# NP_001006128.2, glucose-6-phosphate isomerase, Gallus gallus

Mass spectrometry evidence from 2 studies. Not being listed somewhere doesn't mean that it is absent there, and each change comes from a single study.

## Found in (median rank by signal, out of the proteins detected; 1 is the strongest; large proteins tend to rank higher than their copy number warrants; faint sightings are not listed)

- DF-1 cells (Gallus gallus with Infectious bursal disease virus) — #27 of 2900 (1 study)
- DF-1 cells — #32 of 2800 (1 study)
- upper beak epithelium — #660 of 1500 (1 study)
- egg tooth — #650 of 1400 (1 study)